SLC18A3 (Vesicular acetylcholine transporter), Homo sapiens [Q16572]

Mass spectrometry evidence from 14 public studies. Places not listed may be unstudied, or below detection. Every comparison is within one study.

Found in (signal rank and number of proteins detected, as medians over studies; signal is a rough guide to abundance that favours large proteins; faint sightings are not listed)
iPSC-derived neurons | rank 1400 of 6900 (3 studies, 1200 to 3700)
NB1 cells | rank 3100 of 6700 (1 study)
induced neurons | rank 3200 of 6500 (2 studies, 1600 to 4700)
iPSC-derived dopaminergic neurons | rank 4800 of 8800 (1 study)

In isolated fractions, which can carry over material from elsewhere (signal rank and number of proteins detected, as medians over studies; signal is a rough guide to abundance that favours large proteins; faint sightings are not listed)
NBL-S cells, plasma membrane | rank 990 of 4800 (1 study)
neuroblastoma xenograft, plasma membrane | rank 950 of 3300 (1 study)
SK-N-BE(2)-C cells, plasma membrane | rank 1200 of 4900 (1 study)

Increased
human hiPSC-derived Ngn2-induced neurons vs human hiPSCs; Ngn2-induced neurons (18 days) vs hiPSCs: 7.1× (n=2)
H9 human embryonic stem cells differentiating into induced neurons by NGN2 induction; day 1 vs day 0 of neuronal differentiation: 3.2× (n=2)
H9 human embryonic stem cells differentiating into induced neurons by NGN2 induction; day 2 vs day 0 of neuronal differentiation: 14× (n=2)
H9 human embryonic stem cells differentiating into induced neurons by NGN2 induction; day 4 vs day 0 of neuronal differentiation: 14× (n=2)
H9 human embryonic stem cells differentiating into induced neurons by NGN2 induction; day 6 vs day 0 of neuronal differentiation: 37× (n=2); this study has 3 more such comparisons
human iPSC-derived NGN2-induced glial-free excitatory neurons (igNeurons) differentiated from iPSCs; 9 days of differentiation vs undifferentiated iPSCs: quantified only in Day 9 (n=3)
human iPSC-derived NGN2-induced glial-free excitatory neurons (igNeurons) differentiated from iPSCs; day 15 vs day 9 of differentiation: 1.6× (n=3)
human iPSC-derived NGN2-induced glial-free excitatory neurons (igNeurons) differentiated from iPSCs; day 40 neurons vs undifferentiated iPSCs: quantified only in Day 40 (n=3)
human induced pluripotent stem cells differentiated into keratinocytes in culture; day 17 of differentiation vs day 0: quantified only in Day 17 (n=5)
human KOLF2.1J iPSCs differentiated into neurons in culture; day 3 of neuronal differentiation vs undifferentiated iPSCs: quantified only in day 3 (n=5)
human KOLF2.1J iPSCs differentiated into neurons in culture; day 7 of neuronal differentiation vs undifferentiated iPSCs: quantified only in day 7 (n=5)
human KOLF2.1J iPSCs differentiated into neurons in culture; day 10 of neuronal differentiation vs undifferentiated iPSCs: quantified only in day 10 (n=5)
human KOLF2.1J iPSCs differentiated into neurons in culture; day 14 of neuronal differentiation vs undifferentiated iPSCs: quantified only in day 14 (n=5); this study has 2 more such comparisons
human SH-SY5Y neuroblastoma cells; differentiated vs undifferentiated, wild type: quantified only in Diff WT (n=3)
human SH-SY5Y neuroblastoma cells; FT671 vs DMSO, undifferentiated: quantified only in Undiff FT671 (n=3)
human SH-SY5Y neuroblastoma cells; retinoic acid in 10% FBS for 6 days vs undifferentiated: 4× (n=3)
human SH-SY5Y neuroblastoma cells; retinoic acid then retinoic acid plus TPA in 10% FBS for 6 days vs undifferentiated: 3.4× (n=3)
human SH-SY5Y neuroblastoma cells; retinoic acid then retinoic acid plus TPA in 3% FBS for 6 days vs undifferentiated: 3.5× (n=3)

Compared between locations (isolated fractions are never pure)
Homo sapiens iPSC-derived cortical neurons; neurites vs somata, wild-type ZNF804A: 11× higher (n=5)